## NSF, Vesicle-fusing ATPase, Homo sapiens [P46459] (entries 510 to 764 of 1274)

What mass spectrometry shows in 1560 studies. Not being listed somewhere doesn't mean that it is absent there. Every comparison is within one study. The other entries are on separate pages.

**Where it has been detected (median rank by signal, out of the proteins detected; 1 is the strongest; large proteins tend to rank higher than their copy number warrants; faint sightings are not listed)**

Merkel cell carcinoma xenograft tumor (Homo sapiens with Mus musculus) [no. 1300 of 11000 (1 study)]
T2 cells [no. 860 of 4700 (1 study)]
Expi293F cells [no. 730 of 3400 (1 study)]
uterine fluid [no. 620 of 2400 (1 study)]
HepAD38 cells [no. 840 of 4400 (1 study)]
intestinal epithelial cell monolayers [no. 930 of 5500 (1 study)]
OVSAHO cells [no. 890 of 5000 (1 study)]
P12-ICHIKAWA cells [no. 730 of 3300 (1 study)]
Huh7 xenograft tumor (Homo sapiens with Mus musculus) [no. 840 of 4400 (1 study)]
CaOV3 cells [no. 900 of 5000 (1 study)]
HEL cells [no. 950 of 5500 (1 study)]
bone marrow leukemic blasts [no. 600 of 2200 (1 study)]
RH36 cells [no. 840 of 4300 (1 study)]
MNT-1 cells [no. 980 of 5800 (2 studies, 830 to 1100)]
MFM223 and MDA-MB-231 cells [no. 1100 of 6900 (1 study)]
HBLAK cells [no. 640 of 2400 (1 study)]
Panc-1 cells [no. 970 of 5600 (8 studies, middle half 930 to 1000)]
lymphoblastoid cells [no. 780 of 3600 (2 studies, 420 to 1100)]
pancreatic stellate cells [no. 680 of 2800 (2 studies, 550 to 810)]
placental villi [no. 740 of 3200 (1 study)]
Caco-2 cells (Homo sapiens with Severe acute respiratory syndrome coronavirus 2) [no. 920 of 5100 (4 studies, 530 to 1300)]
cerebellar white matter [no. 390 of 890 (1 study)]
SCC13 cells [no. 860 of 4400 (1 study)]
CD34+ bone marrow cells [no. 830 of 4100 (1 study)]
hippocampal graft (Homo sapiens with Mus musculus) [no. 1100 of 7600 (1 study)]
skin organoid epidermis [no. 1100 of 7100 (1 study)]
intervertebral disc (Homo sapiens with Mycobacterium tuberculosis) [no. 490 of 1400 (1 study)]
HFE cells [no. 540 of 1700 (1 study)]
HT-29 cells [no. 1100 of 7100 (6 studies, 300 to 1900)]
carotid atherosclerotic plaque [no. 720 of 3000 (2 studies, 380 to 1100)]
SiHa cells (Homo sapiens with Human papillomavirus type 16) [no. 830 of 3900 (1 study)]
VL-17A cells [no. 1000 of 6100 (1 study)]
transplanted colon organoids [no. 900 of 4700 (1 study)]
induced hepatocytes [no. 1000 of 5900 (1 study)]
BEAS-2B cells [no. 950 of 5100 (2 studies, 550 to 1400)]
brain organoids (Homo sapiens with Oropouche virus) [no. 960 of 5200 (1 study)]
iPSC-derived myoblasts [no. 1000 of 5700 (1 study)]
embryonic stem cells [no. 1100 of 7100 (6 studies, 770 to 2200)]
A431 cells [no. 1000 of 6200 (4 studies, 890 to 2200)]
SUIT-2.028 cells [no. 560 of 1700 (1 study)]
tonsil [no. 940 of 5000 (1 study)]
podocytes [no. 690 of 2700 (2 studies, 600 to 780)]
SW48 cells [no. 780 of 3400 (1 study)]
SW1710 cells [no. 680 of 2500 (1 study)]
limbal epithelial stem cells [no. 860 of 4100 (1 study)]
HD-MB03 cells [no. 890 of 4300 (2 studies, 700 to 1100)]
lung [no. 790 of 3400 (9 studies, middle half 640 to 1100)]
peripheral blood leukocytes [no. 860 of 4100 (1 study)]
A549 cells (Homo sapiens with Influenza B virus) [no. 1000 of 5300 (1 study)]
RPE1 cells [no. 840 of 3800 (4 studies, 560 to 1800)]
OVCAR-8 cells [no. 1100 of 6000 (3 studies, 360 to 1600)]
tumor pericytes [no. 1000 of 5600 (1 study)]
cerebral thrombus [no. 320 of 530 (1 study)]
endometrial stromal cells [no. 490 of 1300 (1 study)]
skin [no. 810 of 3400 (11 studies, middle half 570 to 1100)]
SK-OV-3 cells [no. 910 of 4400 (4 studies, 660 to 1300)]
neural stem cell spheroids [no. 710 of 2600 (1 study)]
prostate cancer cells [no. 930 of 4500 (4 studies, 590 to 1600)]
Ramos cells [no. 930 of 4500 (5 studies, 740 to 1400)]
OE33 cells [no. 940 of 4600 (2 studies, 770 to 1100)]
colorectal cancer organoids [no. 940 of 4600 (4 studies, 410 to 1600)]
QBI-293 cells [no. 1200 of 7000 (1 study)]
HK-2 cells [no. 950 of 4600 (2 studies, 800 to 1100)]
KARPAS-45 cells [no. 810 of 3400 (1 study)]
AsPC-1 cells [no. 890 of 4000 (3 studies, 860 to 1400)]
decidua [no. 610 of 1900 (1 study)]
K029A cells [no. 1100 of 6600 (1 study)]
breast [no. 720 of 2600 (5 studies, 500 to 1500)]
CD4+ T cells [no. 1200 of 7700 (3 studies, 880 to 1400)]
BE(2)-C cells [no. 1000 of 5400 (2 studies, 660 to 1400)]
cardiac fibroblasts [no. 800 of 3200 (2 studies)]
K562 cells [no. 1100 of 5900 (24 studies, middle half 880 to 1300)]
pancreatic ductal adenocarcinoma xenograft (Homo sapiens with Mus musculus) [no. 750 of 2800 (1 study)]
trigeminal ganglion [no. 680 of 2300 (1 study)]
ileum [no. 850 of 3500 (1 study)]
sonicate fluid [no. 750 of 2700 (1 study)]
LM3 cells [no. 1000 of 5300 (1 study)]
H226 cells [no. 800 of 3100 (1 study)]
BT12 cells [no. 700 of 2400 (1 study)]
DLD-1 cells [no. 890 of 3800 (9 studies, middle half 800 to 1100)]
SU-DIPGXIII cells [no. 750 of 2600 (1 study)]
platelets [no. 840 of 3300 (6 studies, 820 to 1300)]
gastric tumor tissue immune cells [no. 590 of 1600 (1 study)]
Flp-In 293 cells [no. 1300 of 7700 (1 study)]
SD-1 cells [no. 1100 of 5700 (1 study)]
intermediate monocytes [no. 960 of 4100 (1 study)]
DKFZ-BT66 cells [no. 1100 of 5700 (1 study)]
brainstem organoids [no. 820 of 3000 (1 study)]
bronchial epithelial cells (Homo sapiens with Severe acute respiratory syndrome-related coronavirus) [no. 1100 of 5400 (1 study)]
colon cancer cells [no. 1200 of 6100 (1 study)]
trophectoderm stem cells [no. 830 of 3000 (1 study)]
cultured breast cell line [no. 1300 of 6900 (1 study)]
colon organoids [no. 880 of 3300 (3 studies, 410 to 930)]
pancreatic tumor stroma [no. 660 of 1900 (1 study)]
NUGC cells [no. 720 of 2200 (1 study)]
AML blasts [no. 1200 of 5800 (2 studies, 620 to 1700)]
fibroblastic foci [no. 680 of 2000 (2 studies, 480 to 880)]
esophagus [no. 800 of 2800 (6 studies, 400 to 1300)]
IMR-90 cells [no. 1300 of 7500 (1 study)]
HSC-6 cells [no. 880 of 3200 (1 study)]
stratum corneum [no. 920 of 3500 (1 study)]
SW620 cells [no. 1200 of 6500 (5 studies, 700 to 1900)]
right atrium [no. 1100 of 5200 (2 studies, 990 to 1300)]
iPSC-derived podocytes [no. 910 of 3400 (1 study)]
embryo [no. 540 of 1200 (1 study)]
LS174T cells [no. 1100 of 4700 (2 studies, 1000 to 1100)]
seminal plasma [no. 440 of 780 (1 study)]
MM.1S cells [no. 1200 of 5600 (8 studies, middle half 690 to 1400)]
DU145 cells [no. 1200 of 6200 (2 studies, 1000 to 1500)]
bronchial epithelial cells (Homo sapiens with Severe acute respiratory syndrome coronavirus 2) [no. 1100 of 5400 (1 study)]
NCI-H2030 cells [no. 1200 of 5600 (2 studies, 1000 to 1300)]
1411H cells [no. 720 of 2100 (1 study)]
HCC1937 cells [no. 1000 of 4100 (1 study)]
intestinal organoid monolayers (Homo sapiens with microbial community) [no. 1300 of 6300 (1 study)]
striatum [no. 460 of 840 (1 study)]
Hs68 cells [no. 540 of 1200 (1 study)]
CFPAC-1 cells [no. 740 of 2200 (2 studies, 700 to 780)]
cardiac microtissue [no. 910 of 3300 (1 study)]
mitral valve [no. 860 of 3000 (1 study)]
HEK293A cells [no. 1000 of 4400 (1 study)]
bile [no. 720 of 2000 (2 studies, 620 to 820)]
iPSC-derived endothelial cells [no. 1300 of 6700 (1 study)]
induced pluripotent stem cells [no. 1300 of 7000 (20 studies, middle half 1100 to 1500)]
bronchial epithelial cells [no. 1100 of 4600 (2 studies, 1000 to 1200)]
kidney [no. 950 of 3600 (6 studies, 720 to 1500)]
subcutaneous adipose tissue [no. 1000 of 3900 (3 studies, 620 to 1300)]
HAP1 cells [no. 1300 of 7000 (12 studies, middle half 770 to 1700)]
HaCaT cells [no. 1300 of 7100 (4 studies, 580 to 1600)]
A673 cells [no. 1200 of 5900 (2 studies, 1000 to 1400)]
IGROV1 cells [no. 1200 of 5200 (1 study)]
CHP-212 cells [no. 700 of 1900 (1 study)]
colon submucosa/wall [no. 880 of 3000 (1 study)]
SUIT-2 cells [no. 780 of 2300 (2 studies, 690 to 860)]
CD8+ CAR-T cells [no. 1300 of 6400 (1 study)]
sputum [no. 760 of 2200 (2 studies, 520 to 1000)]
PL45 cells [no. 810 of 2500 (1 study)]
umbilical vein endothelial cells [no. 1200 of 5600 (4 studies, 500 to 2300)]
semen [no. 690 of 1800 (1 study)]
trophectoderm-like cells [no. 1500 of 8600 (1 study)]
bile duct [no. 1100 of 4600 (1 study)]
liver [no. 1100 of 4700 (21 studies, middle half 980 to 1500)]
ALL-SIL cells [no. 940 of 3300 (1 study)]
MOLT-16 cells [no. 950 of 3400 (1 study)]
diffuse intrinsic pontine glioma cells [no. 840 of 2600 (1 study)]
A375R cells [no. 1200 of 5600 (1 study)]
RD cells (Homo sapiens with Enterovirus A71) [no. 840 of 2600 (1 study)]
melanoma [no. 1400 of 7300 (3 studies, 610 to 1500)]
H4 neuroglioma cells [no. 980 of 3500 (1 study)]
NBL-S cells [no. 1000 of 3900 (1 study)]
ECRF24 cells [no. 960 of 3300 (1 study)]
lymphoma cell lines [no. 1600 of 9100 (1 study)]
myotubes [no. 840 of 2500 (3 studies, 610 to 1200)]
HPAF-II cells [no. 870 of 2700 (3 studies, 740 to 1100)]
olfactory mucosa [no. 970 of 3300 (1 study)]
ventricular zone [no. 860 of 2600 (1 study)]
urinary bladder [no. 1100 of 4600 (1 study)]
maternal-fetal contact region [no. 590 of 1200 (1 study)]
LOUCY cells [no. 1000 of 3600 (1 study)]
BLM cells [no. 1500 of 7700 (1 study)]
SNU-387 cells [no. 1400 of 6300 (2 studies, 1100 to 1600)]
MelJuSo cells [no. 1200 of 5000 (2 studies, 730 to 1700)]
H1792 cells [no. 920 of 2900 (1 study)]
HEK293T cells (Homo sapiens with Human immunodeficiency virus 2) [no. 490 of 810 (1 study)]
upper respiratory tract swabs (Homo sapiens with Severe acute respiratory syndrome coronavirus 2) [no. 600 of 1200 (1 study)]
AGS cells [no. 1200 of 5300 (3 studies, 1200 to 1300)]
trophoblast stem cells [no. 1200 of 5200 (2 studies, 1100 to 1400)]
umbilical cord blood [no. 800 of 2200 (1 study)]
gingival crevicular fluid (Homo sapiens with microbial community) [no. 860 of 2500 (1 study)]
endometrial organoids [no. 560 of 1100 (1 study)]
placenta [no. 690 of 1600 (1 study)]
carotid artery [no. 800 of 2200 (1 study)]
DKFZ-BT40 cells [no. 1300 of 5600 (1 study)]
SK-N-BE(2)-C cells [no. 1200 of 4700 (1 study)]
OCI cells [no. 930 of 2900 (1 study)]
thrombus [no. 730 of 1800 (2 studies, 540 to 930)]
mural thrombus [no. 730 of 1700 (1 study)]
Caco-2 cells [no. 1300 of 5200 (5 studies, 820 to 1400)]
SK-HEP-1 cells [no. 1100 of 3600 (1 study)]
rectal cancer [no. 1100 of 4000 (1 study)]
ACHN cells [no. 1000 of 3400 (1 study)]
metastatic pancreatic ductal adenocarcinoma tumor [no. 1500 of 7000 (1 study)]
MDA-MB-415 cells [no. 1100 of 4000 (1 study)]
bone marrow reticulocytes [no. 740 of 1700 (1 study)]
left atrium [no. 1300 of 5300 (1 study)]
Caki-2 cells [no. 1000 of 3300 (1 study)]
SK-MEL-147 cells [no. 1600 of 8000 (1 study)]
skeletal muscle organoids [no. 540 of 920 (1 study)]
SCC-25 cells [no. 1000 of 3300 (1 study)]
HPB-ALL cells [no. 1000 of 3200 (1 study)]
SCaBER cells [no. 1300 of 5400 (1 study)]
leukocytes [no. 530 of 880 (1 study)]
Capan-2 cells [no. 880 of 2400 (3 studies, 530 to 1100)]
PANC-1 and stellate cell co-culture [no. 850 of 2200 (1 study)]
thoracic aorta [no. 1500 of 6800 (1 study)]
PEER cells [no. 1100 of 3400 (1 study)]
HMy2.C1R cells [no. 1600 of 7700 (1 study)]
LUHMES cells [no. 1300 of 4700 (2 studies, 1100 to 1400)]
HCC827 cells [no. 1200 of 4500 (2 studies, 400 to 2100)]
H9 embryonic stem cells [no. 1200 of 4600 (1 study)]
epidermal keratinocytes [no. 1100 of 3400 (2 studies, 1000 to 1100)]
ascending colon [no. 870 of 2300 (1 study)]
dermis [no. 930 of 2500 (2 studies, 800 to 1100)]
gastric tumor stroma [no. 730 of 1500 (1 study)]
KGN cells [no. 1200 of 4100 (3 studies, 690 to 1300)]
WM-266-4 cells [no. 920 of 2500 (1 study)]
Caki-1 cells [no. 980 of 2800 (2 studies, 840 to 1100)]
RCC4 cells [no. 1500 of 6300 (1 study)]
cytotrophoblast progenitor cells [no. 1000 of 2900 (1 study)]
distal colon [no. 750 of 1600 (1 study)]
A549-ACE2 cells (Homo sapiens with Severe acute respiratory syndrome-related coronavirus) [no. 1400 of 5700 (1 study)]
proximal colon [no. 740 of 1600 (1 study)]
HMEC-1 cells [no. 1100 of 3300 (1 study)]
jejunal enterocytes [no. 1500 of 6200 (1 study)]
bone marrow [no. 1200 of 3800 (2 studies, 1100 to 1300)]
regulatory T cells [no. 1100 of 3100 (1 study)]
spleen [no. 1100 of 3200 (1 study)]
CD8+ T cell clones [no. 1000 of 2800 (1 study)]
iPSC-derived cardiomyocytes [no. 1300 of 4600 (8 studies, middle half 930 to 1500)]
OV231 cells [no. 1600 of 7200 (1 study)]
pancreatic stroma [no. 860 of 2000 (1 study)]
skeletal muscle fibers [no. 860 of 2000 (6 studies, 540 to 1300)]
breast cell lines [no. 940 of 2300 (1 study)]
LN-18 cells [no. 920 of 2300 (1 study)]
nasal secretions [no. 720 of 1400 (1 study)]
LGG275 astrocytoma cells [no. 1400 of 5300 (1 study)]
CCRF-CEM cells [no. 1200 of 3600 (1 study)]
visceral adipose tissue [no. 950 of 2400 (2 studies, 770 to 1100)]
2102Ep cells [no. 1100 of 3200 (1 study)]
sweat [no. 590 of 920 (2 studies, 590 to 600)]
MUTZ-3 cells [no. 1300 of 4200 (1 study)]
triple-negative breast cancer cells [no. 940 of 2300 (1 study)]
mature scar [no. 750 of 1400 (1 study)]
patient-derived glioblastoma cells [no. 1300 of 4100 (1 study)]
bronchoalveolar lavage fluid [no. 890 of 2000 (3 studies, 860 to 1200)]
SUP-T1 cells [no. 1000 of 2700 (2 studies, 900 to 1200)]
SK-BR-3 cells [no. 1500 of 5600 (3 studies, 230 to 1600)]
drain fluid [no. 770 of 1500 (1 study)]
hepatocytes [no. 1200 of 3500 (7 studies, 780 to 1500)]
jejunal enteroids [no. 1600 of 6700 (1 study)]
ileal surface epithelium [no. 650 of 1100 (1 study)]
thyroid [no. 880 of 1900 (2 studies, 470 to 1300)]
induced regulatory T cells [no. 1200 of 3500 (1 study)]
iPSC-derived skeletal muscle cells [no. 690 of 1200 (1 study)]
saliva [no. 630 of 960 (2 studies, 450 to 810)]
coronary artery endothelial cells [no. 1300 of 3900 (4 studies, 410 to 1500)]
frontal lobe [no. 1100 of 3000 (1 study)]
UMRC-2 cells [no. 1000 of 2400 (1 study)]
hepatic progenitor cells [no. 1200 of 3400 (1 study)]
OMM2.3 cells [no. 1200 of 3300 (1 study)]
infrarenal aorta [no. 1000 of 2300 (1 study)]
CD3+ T cells [no. 1200 of 3100 (1 study)]
T cells [no. 1300 of 3700 (7 studies, 920 to 1700)]
terminal ileum [no. 810 of 1500 (1 study)]
OV81.2 cells [no. 1800 of 7200 (1 study)]
conventional CD4+ T cells [no. 1100 of 3000 (1 study)]